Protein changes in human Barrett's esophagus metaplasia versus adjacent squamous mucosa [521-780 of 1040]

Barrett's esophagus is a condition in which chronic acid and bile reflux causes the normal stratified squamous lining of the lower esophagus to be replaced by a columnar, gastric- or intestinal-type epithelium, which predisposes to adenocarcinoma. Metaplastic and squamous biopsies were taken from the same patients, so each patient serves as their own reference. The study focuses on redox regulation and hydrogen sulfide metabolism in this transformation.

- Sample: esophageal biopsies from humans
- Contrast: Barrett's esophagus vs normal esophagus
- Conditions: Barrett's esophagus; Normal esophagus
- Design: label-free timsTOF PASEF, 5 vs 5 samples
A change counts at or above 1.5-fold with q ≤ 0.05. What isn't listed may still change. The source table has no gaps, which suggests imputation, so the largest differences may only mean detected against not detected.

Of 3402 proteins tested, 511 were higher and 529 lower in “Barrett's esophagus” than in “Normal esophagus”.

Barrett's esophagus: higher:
Symbol	Protein name	Factor	Consistent replicates
SERPINA4	Kallistatin	2.5×	5/5
CES2	Cocaine esterase	2.5×	5/5
SLC25A10	Mitochondrial dicarboxylate carrier	2.5×	5/5
PACSIN2	Protein kinase C and casein kinase substrate in neurons protein 2	2.5×	5/5
ADGRE5	Adhesion G protein-coupled receptor E5	2.5×	5/5
SCO1	Protein SCO1 homolog, mitochondrial	2.5×	5/5
HLA-B	HLA class I histocompatibility antigen, B alpha chain	2.5×	5/5
LGALS4	Galectin-4	2.5×	4/5
LLGL2	LLGL scribble cell polarity complex component 2	2.5×	5/5
PLG	Plasminogen	2.5×	5/5
HTATIP2	Protein HTATIP2	2.4×	5/5
COPA	Coatomer subunit alpha	2.4×	5/5
YWHAH	14-3-3 protein eta	2.4×	5/5
DYNC1H1	Cytoplasmic dynein 1 heavy chain 1	2.4×	5/5
CYC1	Cytochrome c1, heme protein, mitochondrial	2.4×	5/5
SPTAN1	Spectrin alpha chain, non-erythrocytic 1	2.4×	5/5
CFB	Complement factor B	2.4×	4/5
ISOC2	Isochorismatase domain-containing protein 2	2.4×	5/5
VDAC1	Non-selective voltage-gated ion channel VDAC1	2.4×	5/5
MTREX	Exosome RNA helicase MTR4	2.4×	5/5
SYNJ2BP	Synaptojanin-2-binding protein	2.4×	5/5
CNDP2	Cytosolic non-specific dipeptidase	2.4×	5/5
EHD4	EH domain-containing protein 4	2.4×	5/5
TWF2	Twinfilin-2	2.4×	5/5
CST3	Cystatin-C	2.4×	5/5
SDF4	45 kDa calcium-binding protein	2.4×	5/5
NUFIP2	FMR1-interacting protein NUFIP2	2.4×	4/5
GSTZ1	Maleylacetoacetate isomerase	2.4×	5/5
GNA13	Guanine nucleotide-binding protein subunit alpha-13	2.4×	5/5
FMO5	Flavin-containing monooxygenase 5	2.4×	5/5
ACO2	Aconitate hydratase, mitochondrial	2.3×	5/5
LRPPRC	Leucine-rich PPR motif-containing protein, mitochondrial	2.3×	4/5
DHRS7	Dehydrogenase/reductase SDR family member 7	2.3×	5/5
GC	Vitamin D-binding protein	2.3×	5/5
GPA33	Cell surface A33 antigen	2.3×	5/5
FKBP2	Peptidyl-prolyl cis-trans isomerase FKBP2	2.3×	5/5
PURA	Transcriptional activator protein Pur-alpha	2.3×	5/5
RPN2	Dolichyl-diphosphooligosaccharide--protein glycosyltransferase subunit 2	2.3×	5/5
SCPEP1	Retinoid-inducible serine carboxypeptidase	2.3×	5/5
BSG	Basigin	2.3×	5/5
FAM3B	Protein FAM3B	2.3×	5/5
PLPBP	Pyridoxal phosphate homeostasis protein	2.3×	5/5
SPCS3	Signal peptidase complex subunit 3	2.3×	5/5
ATP1A1	Sodium/potassium-transporting ATPase subunit alpha-1	2.3×	5/5
PAXX	Protein PAXX	2.3×	5/5
CLCA1	Calcium-activated chloride channel regulator 1	2.2×	5/5
BAIAP2L1	BAR/IMD domain-containing adapter protein 2-like 1	2.2×	5/5
CYB5R3	NADH-cytochrome b5 reductase 3	2.2×	5/5
CALR	Calreticulin	2.2×	5/5
IDH3A	Isocitrate dehydrogenase [NAD] subunit alpha, mitochondrial	2.2×	5/5
GBF1	Golgi-specific brefeldin A-resistance guanine nucleotide exchange factor 1	2.2×	5/5
PTER	N-acetyltaurine hydrolase	2.2×	5/5
ELOB	Elongin-B	2.2×	5/5
CCAR2	Cell cycle and apoptosis regulator protein 2	2.2×	5/5
ABCF2	ATP-binding cassette sub-family F member 2	2.2×	5/5
ATP5MF	ATP synthase F(0) complex subunit f, mitochondrial	2.2×	5/5
NAA15	N-alpha-acetyltransferase 15, NatA auxiliary subunit	2.2×	5/5
CPPED1	Serine/threonine-protein phosphatase CPPED1	2.2×	5/5
PCYT2	Ethanolamine-phosphate cytidylyltransferase	2.2×	5/5
IGSF8	Immunoglobulin superfamily member 8	2.2×	4/5
COPZ1	Coatomer subunit zeta-1	2.2×	5/5
PDIA2	Protein disulfide-isomerase A2	2.2×	4/5
DECR1	2,4-dienoyl-CoA reductase [(3E)-enoyl-CoA-producing], mitochondrial	2.2×	5/5
POLR2D	DNA-directed RNA polymerase II subunit RPB4	2.2×	5/5
PDIA6	Protein disulfide-isomerase A6	2.2×	5/5
TMED4	Transmembrane emp24 domain-containing protein 4	2.2×	5/5
DARS1	Aspartate--tRNA ligase, cytoplasmic	2.2×	5/5
AP3M1	AP-3 complex subunit mu-1	2.2×	5/5
LXN	Latexin	2.2×	5/5
BCAM	Basal cell adhesion molecule	2.2×	5/5
SEC22B	Vesicle-trafficking protein SEC22b	2.2×	5/5
THYN1	Thymocyte nuclear protein 1	2.2×	5/5
UGP2	UTP--glucose-1-phosphate uridylyltransferase	2.2×	5/5
B2M	Beta-2-microglobulin	2.1×	5/5
SDHB	Succinate dehydrogenase [ubiquinone] iron-sulfur subunit, mitochondrial	2.1×	5/5
FAM3D	Protein FAM3D	2.1×	5/5
AIP	AH receptor-interacting protein	2.1×	5/5
CLEC3B	Tetranectin	2.1×	5/5
LCP1	Plastin-2	2.1×	5/5
GNAQ	Guanine nucleotide-binding protein G(q) subunit alpha	2.1×	5/5
PDLIM3	PDZ and LIM domain protein 3	2.1×	5/5
FIS1	Mitochondrial fission 1 protein	2.1×	5/5
C11orf98	Uncharacterized protein C11orf98	2.1×	5/5
GANAB	Neutral alpha-glucosidase AB	2.1×	5/5
IDH3B	Isocitrate dehydrogenase [NAD] subunit beta, mitochondrial	2.1×	5/5
IGLL5	Immunoglobulin lambda-like polypeptide 5	2.1×	5/5
ACO1	Cytoplasmic aconitate hydratase	2.1×	5/5
HTATSF1	17S U2 SnRNP complex component HTATSF1	2.1×	5/5
GNAI2	Guanine nucleotide-binding protein G(i) subunit alpha-2	2.1×	5/5
CFI	Complement factor I	2.1×	5/5
H1-0	Histone H1.0	2.1×	5/5
SEPHS1	Selenide, water dikinase 1	2.1×	5/5
ACBD3	Golgi resident protein GCP60	2.1×	5/5
SEL1L	Protein sel-1 homolog 1	2.1×	5/5
CTNNA1	Catenin alpha-1	2.1×	5/5
CANX	Calnexin	2.1×	5/5
CHCHD3	MICOS complex subunit MIC19	2.1×	5/5
SPR	Sepiapterin reductase	2.1×	5/5
POLDIP3	Polymerase delta-interacting protein 3	2.1×	5/5
TPD52	Tumor protein D52	2×	5/5
GDI1	Rab GDP dissociation inhibitor alpha	2×	5/5
PSMB8	Proteasome subunit beta type-8	2×	5/5
DNAJC13	DnaJ homolog subfamily C member 13	2×	5/5
AZGP1	Zinc-alpha-2-glycoprotein	2×	5/5
SEC11A	Signal peptidase complex catalytic subunit SEC11A	2×	5/5
GLIPR2	Golgi-associated plant pathogenesis-related protein 1	2×	5/5
MLPH	Melanophilin	2×	5/5
HSD17B2	17-beta-hydroxysteroid dehydrogenase type 2	2×	5/5
H1-10	Histone H1.10	2×	5/5
HIBCH	3-hydroxyisobutyryl-CoA hydrolase, mitochondrial	2×	5/5
APOOL	MICOS complex subunit MIC27	2×	5/5
RAP1GAP2	Rap1 GTPase-activating protein 2	2×	5/5
NDUFB4	NADH dehydrogenase [ubiquinone] 1 beta subcomplex subunit 4	2×	5/5
GNB1	Guanine nucleotide-binding protein G(I)/G(S)/G(T) subunit beta-1	2×	5/5
VAPB	Vesicle-associated membrane protein-associated protein B/C	2×	5/5
GSTT1	Glutathione S-transferase theta-1	2×	5/5
HACD3	Very-long-chain (3R)-3-hydroxyacyl-CoA dehydratase 3	2×	5/5
DNPH1	5-hydroxymethyl-dUMP N-hydrolase	2×	5/5
AEBP1	Adipocyte enhancer-binding protein 1	2×	5/5
MAPK13	Mitogen-activated protein kinase 13	2×	5/5
COPE	Coatomer subunit epsilon	2×	5/5
MRI1	Methylthioribose-1-phosphate isomerase	2×	5/5
AK2	Adenylate kinase 2, mitochondrial	2×	5/5
CBX3	Chromobox protein homolog 3	2×	5/5
ERAP1	Endoplasmic reticulum aminopeptidase 1	2×	5/5
ACAA2	3-ketoacyl-CoA thiolase, mitochondrial	2×	5/5
DDX1	ATP-dependent RNA helicase DDX1	1.9×	5/5
MAOB	Amine oxidase [flavin-containing] B	1.9×	5/5
GSN	Gelsolin	1.9×	5/5
S100A7	Protein S100-A7	1.9×	5/5

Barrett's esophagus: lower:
Gene	Protein name	Factor	Consistent replicates
EMC1	ER membrane protein complex subunit 1	2.8×	5/5
PPIL2	RING-type E3 ubiquitin-protein ligase PPIL2	2.8×	5/5
OSTF1	Osteoclast-stimulating factor 1	2.8×	5/5
PFAS	Phosphoribosylformylglycinamidine synthase	2.8×	5/5
EXOC8	Exocyst complex component 8	2.8×	5/5
BAG3	BAG family molecular chaperone regulator 3	2.8×	5/5
APOB	Apolipoprotein B-100	2.8×	5/5
DHRS1	Dehydrogenase/reductase SDR family member 1	2.8×	5/5
FA2H	Fatty acid 2-hydroxylase	2.7×	5/5
MYBBP1A	Myb-binding protein 1A	2.7×	5/5
SLC7A5	Large neutral amino acids transporter small subunit 1	2.7×	5/5
ME2	NAD-dependent malic enzyme, mitochondrial	2.7×	5/5
NHERF2	Na(+)/H(+) exchange regulatory cofactor NHE-RF2	2.7×	5/5
UBQLN2	Ubiquilin-2	2.7×	5/5
ATXN3	Ataxin-3	2.7×	5/5
PPP1R14B	Protein phosphatase 1 regulatory subunit 14B	2.7×	5/5
ALDH9A1	4-trimethylaminobutyraldehyde dehydrogenase	2.6×	5/5
RAB5A	Ras-related protein Rab-5A	2.6×	5/5
DUOX1	Dual oxidase 1	2.6×	5/5
RANGAP1	Ran GTPase-activating protein 1	2.6×	5/5
UFL1	E3 UFM1-protein ligase 1	2.6×	5/5
C6orf132	Uncharacterized protein C6orf132	2.6×	5/5
HNRNPLL	Heterogeneous nuclear ribonucleoprotein L-like	2.6×	5/5
MTPN	Myotrophin	2.6×	5/5
ABI1	Abl interactor 1	2.6×	5/5
TGFB1I1	Transforming growth factor beta-1-induced transcript 1 protein	2.6×	5/5
TOLLIP	Toll-interacting protein	2.6×	5/5
CDV3	Protein CDV3 homolog	2.6×	5/5
CYSRT1	Cysteine-rich tail protein 1	2.6×	5/5
SH3BP1	SH3 domain-binding protein 1	2.6×	5/5
RHEB	GTP-binding protein Rheb	2.6×	5/5
CD109	CD109 antigen	2.6×	5/5
FABP2	Fatty acid-binding protein, intestinal	2.6×	5/5
PPP4R1	Serine/threonine-protein phosphatase 4 regulatory subunit 1	2.6×	5/5
BTF3L4	Transcription factor BTF3 homolog 4	2.6×	5/5
PTPN11	Tyrosine-protein phosphatase non-receptor type 11	2.5×	5/5
CAPNS2	Calpain small subunit 2	2.5×	5/5
RAB11FIP1	Rab11 family-interacting protein 1	2.5×	5/5
EZR	Ezrin	2.5×	5/5
EIF2AK2	Interferon-induced, double-stranded RNA-activated protein kinase	2.5×	5/5
RPS10	Small ribosomal subunit protein eS10	2.5×	5/5
TOM1L2	TOM1-like protein 2	2.5×	5/5
FAU	Ubiquitin-like FUBI-ribosomal protein eS30 fusion protein	2.5×	5/5
SBDS	Ribosome maturation protein SBDS	2.5×	5/5
EDF1	Endothelial differentiation-related factor 1	2.5×	5/5
FSCN1	Fascin	2.5×	5/5
EML2	Echinoderm microtubule-associated protein-like 2	2.5×	5/5
SF3B4	Splicing factor 3B subunit 4	2.5×	5/5
EPS8	Epidermal growth factor receptor kinase substrate 8	2.5×	5/5
SOWAHC	Ankyrin repeat domain-containing protein SOWAHC	2.5×	5/5
TLN2	Talin-2	2.4×	5/5
FDXR	NADPH:adrenodoxin oxidoreductase, mitochondrial	2.4×	5/5
SF3B2	Splicing factor 3B subunit 2	2.4×	5/5
CPNE3	Copine-3	2.4×	5/5
EHD3	EH domain-containing protein 3	2.4×	5/5
DLAT	Dihydrolipoyllysine-residue acetyltransferase component of pyruvate dehydrogenase complex, mitochondrial	2.4×	5/5
DHX29	ATP-dependent RNA helicase DHX29	2.4×	5/5
PALM2AKAP2	PALM2-AKAP2 fusion protein	2.4×	5/5
CDK1	Cyclin-dependent kinase 1	2.4×	4/5
SYNCRIP	Heterogeneous nuclear ribonucleoprotein Q	2.4×	5/5
PRPF40A	Pre-mRNA-processing factor 40 homolog A	2.4×	5/5
RPL24	Large ribosomal subunit protein eL24	2.4×	5/5
PFKP	ATP-dependent 6-phosphofructokinase, platelet type	2.4×	5/5
STRN	Striatin	2.4×	5/5
SYTL1	Synaptotagmin-like protein 1	2.4×	5/5
CSK	Tyrosine-protein kinase CSK	2.4×	5/5
CDH1	Cadherin-1	2.4×	5/5
SEPTIN10	Septin-10	2.4×	5/5
IBA57	Iron-sulfur cluster assembly factor IBA57, mitochondrial	2.4×	5/5
SDC1	Syndecan-1	2.3×	5/5
ST13	Hsc70-interacting protein	2.3×	5/5
RAB10	Ras-related protein Rab-10	2.3×	5/5
PAK1	Serine/threonine-protein kinase PAK 1	2.3×	5/5
CLYBL	Citramalyl-CoA lyase, mitochondrial	2.3×	4/5
BTF3	Transcription factor BTF3	2.3×	5/5
DLG1	Disks large homolog 1	2.3×	5/5
CP	Ceruloplasmin	2.3×	5/5
HSPA4L	Heat shock 70 kDa protein 4L	2.3×	5/5
PDAP1	28 kDa heat- and acid-stable phosphoprotein	2.3×	5/5
RABIF	Guanine nucleotide exchange factor MSS4	2.3×	5/5
PSMD6	26S proteasome non-ATPase regulatory subunit 6	2.3×	5/5
RALA	Ras-related protein Ral-A	2.3×	5/5
TTLL12	Tubulin--tyrosine ligase-like protein 12	2.2×	5/5
UBE2V2	Ubiquitin-conjugating enzyme E2 variant 2	2.2×	5/5
RPS28	Small ribosomal subunit protein eS28	2.2×	5/5
A2ML1	Alpha-2-macroglobulin-like protein 1	2.2×	5/5
FLOT2	Flotillin-2	2.2×	5/5
CELA2A	Chymotrypsin-like elastase family member 2A	2.2×	5/5
PACSIN3	Protein kinase C and casein kinase substrate in neurons protein 3	2.2×	5/5
SERBP1	SERPINE1 mRNA-binding protein 1	2.2×	5/5
NDUFA8	NADH dehydrogenase [ubiquinone] 1 alpha subcomplex subunit 8	2.2×	5/5
CA12	Carbonic anhydrase 12	2.2×	5/5
PTPRF	Receptor-type tyrosine-protein phosphatase F	2.2×	5/5
GOPC	Golgi-associated PDZ and coiled-coil motif-containing protein	2.2×	5/5
CLASP1	CLIP-associating protein 1	2.2×	5/5
SRSF9	Serine/arginine-rich splicing factor 9	2.2×	5/5
G3BP1	Ras GTPase-activating protein-binding protein 1	2.2×	5/5
NHERF1	Na(+)/H(+) exchange regulatory cofactor NHE-RF1	2.2×	5/5
CSTF3	Cleavage stimulation factor subunit 3	2.2×	5/5
CARHSP1	Calcium-regulated heat-stable protein 1	2.2×	5/5
ALDOC	Fructose-bisphosphate aldolase C	2.2×	5/5
ATP6V1D	V-type proton ATPase subunit D	2.1×	5/5
ATXN10	Ataxin-10	2.1×	5/5
LRRFIP2	Leucine-rich repeat flightless-interacting protein 2	2.1×	5/5
CREB1	Cyclic AMP-responsive element-binding protein 1	2.1×	5/5
UBAP2L	Ubiquitin-associated protein 2-like	2.1×	5/5
DIAPH2	Protein diaphanous homolog 2	2.1×	5/5
SEC16A	Protein transport protein Sec16A	2.1×	5/5
CASK	Peripheral plasma membrane protein CASK	2.1×	5/5
MTHFD1	C-1-tetrahydrofolate synthase, cytoplasmic	2.1×	5/5
GBP1	Guanylate-binding protein 1	2.1×	5/5
UBE2O	(E3-independent) E2 ubiquitin-conjugating enzyme	2.1×	5/5
UBQLN4	Ubiquilin-4	2.1×	5/5
IPO4	Importin-4	2.1×	4/5
SLK	STE20-like serine/threonine-protein kinase	2.1×	5/5
NIT2	Omega-amidase NIT2	2.1×	5/5
RAD23B	UV excision repair protein RAD23 homolog B	2.1×	5/5
ABCE1	ATP-binding cassette sub-family E member 1	2.1×	4/5
DSC3	Desmocollin-3	2.1×	4/5
GATM	Glycine amidinotransferase, mitochondrial	2.1×	5/5
GOLGA3	Golgin subfamily A member 3	2.1×	5/5
ATP6V1B2	V-type proton ATPase subunit B, brain isoform	2.1×	5/5
PPP1R7	Protein phosphatase 1 regulatory subunit 7	2.1×	5/5
WRNIP1	ATPase WRNIP1	2.1×	5/5
PSMD4	26S proteasome non-ATPase regulatory subunit 4	2.1×	5/5
DBN1	Drebrin	2×	5/5
MIF	Macrophage migration inhibitory factor	2×	5/5
HNRNPK	Heterogeneous nuclear ribonucleoprotein K	2×	5/5
MMAB	Corrinoid adenosyltransferase MMAB	2×	5/5
STK26	Serine/threonine-protein kinase 26	2×	5/5